== CTHT_0053970 (GTP-binding nuclear protein), Chaetomium thermophilum ==

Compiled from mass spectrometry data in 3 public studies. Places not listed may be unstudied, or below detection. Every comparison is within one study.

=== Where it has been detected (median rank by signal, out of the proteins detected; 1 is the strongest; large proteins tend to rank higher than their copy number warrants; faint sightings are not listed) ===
• cultured cells: #89 of 5000 (1 study)
• mycelium: #600 of 3700 (1 study)

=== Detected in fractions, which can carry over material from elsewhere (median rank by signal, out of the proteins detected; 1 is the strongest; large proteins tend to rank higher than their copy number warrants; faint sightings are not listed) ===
• cultured cells, high-molecular-weight SEC fractions: #570 of 3000 (1 study)